== PER50 (Peroxidase 50), Arabidopsis thaliana [Q43731] ==

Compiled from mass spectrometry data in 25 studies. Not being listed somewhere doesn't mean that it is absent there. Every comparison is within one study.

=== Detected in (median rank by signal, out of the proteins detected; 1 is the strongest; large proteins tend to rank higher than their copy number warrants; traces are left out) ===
• whole plant: no. 1900 of 4700 (4 studies, 1500 to 3900)
• shoot: no. 2600 of 6100 (2 studies, 1600 to 3500)
• seedling: no. 2600 of 5800 (7 studies, 950 to 3700)
• root: no. 2700 of 5700 (6 studies, 700 to 3500)
• leaf: no. 3000 of 4300 (1 study)

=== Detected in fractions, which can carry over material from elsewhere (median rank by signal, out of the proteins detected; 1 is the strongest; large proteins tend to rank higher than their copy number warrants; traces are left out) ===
• leaf apoplast, apoplastic fluid (Arabidopsis thaliana with Albugo candida): no. 88 of 2000 (1 study)
• leaf apoplast, apoplastic fluid (Arabidopsis thaliana with Albugo laibachii): no. 420 of 2000 (1 study)
• leaf apoplast, apoplastic fluid: no. 360 of 1400 (2 studies, 280 to 430)
• root, plasma membrane: no. 1200 of 4800 (1 study)

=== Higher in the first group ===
• pNHP2 line vs wild type [leaves of 28-day-old Arabidopsis thaliana plants]: quantified only in pNHP2 (n=3)
• Albugo candida Nc2 infection (10 days) vs uninfected [apoplastic fluid from leaves of Arabidopsis thaliana]: 13x (n=3)
• 150 mM NaCl (24 h) vs control medium [roots of 21-day-old Arabidopsis thaliana Col-0 seedlings]: 1.5x (n=3)
• snap33-1 mutant vs wild type [12-day-old Arabidopsis thaliana seedlings]: 1.7x (n=3)
• var1-1 mutant vs wild type, under cold stress at 12 °C [whole Arabidopsis thaliana plants]: 41x (n=3)
• carbon starvation vs control with carbon [Arabidopsis thaliana Col-0 plants]: 1.9x (n=4)

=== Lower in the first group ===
• cold acclimation vs non-acclimated [apoplastic cell wall-associated proteins extracted with CaCl2 from rosettes of Arabidopsis thaliana accession Col-0]: 3.8x (n=4)
• 72 h white light vs 0 h (etiolated) [whole seedlings of Arabidopsis thaliana Col-0 grown 3 days in the dark]: 2x (n=3)
• nitrogen starvation vs control with nitrogen, in atg7 knockout [Arabidopsis thaliana plants]: 2x (n=4)